Olfactomedin like 3 (OLFML3) in Equus caballus [A0A5F5PWX1]

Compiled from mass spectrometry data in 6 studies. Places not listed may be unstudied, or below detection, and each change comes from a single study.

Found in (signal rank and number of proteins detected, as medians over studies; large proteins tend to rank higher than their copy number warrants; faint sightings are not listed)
- common digital extensor tendon — #200 of 3800 (1 study)
- dental pulp — #110 of 880 (1 study)
- endometrium — #210 of 2000 (1 study)
- superficial digital flexor tendon — #500 of 4600 (1 study)
- deep digital flexor tendon — #550 of 3900 (1 study)
- articular cartilage — #1800 of 3000 (1 study)
- right atrium — #3000 of 4800 (1 study)
- right ventricle — #3200 of 4600 (1 study)

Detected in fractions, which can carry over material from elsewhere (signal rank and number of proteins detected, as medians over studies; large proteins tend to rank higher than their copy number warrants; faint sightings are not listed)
- myofibroblasts, culture medium — #110 of 610 (1 study)
- co-culture, culture medium — #120 of 600 (1 study)

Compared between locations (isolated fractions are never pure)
- Equus caballus | deep digital flexor tendon vs common digital extensor tendon | 2.9-fold lower (n=19)
- Equus caballus | superficial digital flexor tendon vs common digital extensor tendon | 2.6-fold lower (n=19)